== Rattus norvegicus Cog1, Conserved oligomeric Golgi complex subunit 1 ==

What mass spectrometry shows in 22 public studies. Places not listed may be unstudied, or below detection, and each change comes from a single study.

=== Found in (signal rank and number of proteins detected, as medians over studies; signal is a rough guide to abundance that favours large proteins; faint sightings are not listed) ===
- spermatocytes [no. 960 of 4300 (1 study)]
- spermatids [no. 1100 of 4200 (1 study)]
- prostate [no. 1100 of 3900 (1 study)]
- Sertoli cells [no. 1600 of 4400 (1 study)]
- NR8383 cells [no. 2000 of 6000 (1 study)]
- submandibular gland [no. 1800 of 4700 (1 study)]
- RCS cells [no. 1900 of 3400 (1 study)]
- PC12 cells [no. 2000 of 3600 (1 study)]
- cerebellar white matter [no. 2400 of 4900 (1 study)]
- cerebellum molecular layer [no. 2500 of 5100 (1 study)]
- kidney [no. 3200 of 7600 (2 studies, 2000 to 4500)]
- neurointermediate lobe of pituitary [no. 3300 of 7400 (2 studies, 3000 to 3600)]
- liver [no. 3000 of 5900 (2 studies, 2500 to 3500)]
- left atrium [no. 3000 of 5600 (1 study)]
- primitive heart tube [no. 3400 of 7100 (1 study)]
- INS-1 cells [no. 2900 of 5000 (1 study)]
- right atrium [no. 3200 of 5700 (1 study)]
- testis [no. 3200 of 5600 (1 study)]
- heart primordium [no. 3700 of 7200 (1 study)]
- left ventricle [no. 3300 of 5400 (1 study)]
- INS-1E cells [no. 4600 of 10000 (1 study)]
- cultured neuronal cells [no. 3700 of 6300 (1 study)]
- heart [no. 3800 of 6500 (2 studies, 3600 to 4100)]
- right ventricle [no. 3500 of 5300 (1 study)]
- bone marrow mesenchymal stromal cells [no. 4100 of 7300 (1 study)]
- kidney tubules [no. 4100 of 5900 (1 study)]

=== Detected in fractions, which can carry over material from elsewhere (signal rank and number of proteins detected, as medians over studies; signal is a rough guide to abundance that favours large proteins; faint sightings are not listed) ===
- L6 myoblasts, membranes [no. 1400 of 6200 (1 study)]

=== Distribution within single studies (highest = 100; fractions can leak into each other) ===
- fractions of INS-1E cells: cytoplasm 100, whole 53, membranes 48, nucleus 19

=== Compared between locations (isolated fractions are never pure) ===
- Rattus norvegicus INS-1E cells; nucleus vs total lysate: 2.9x lower (n=3)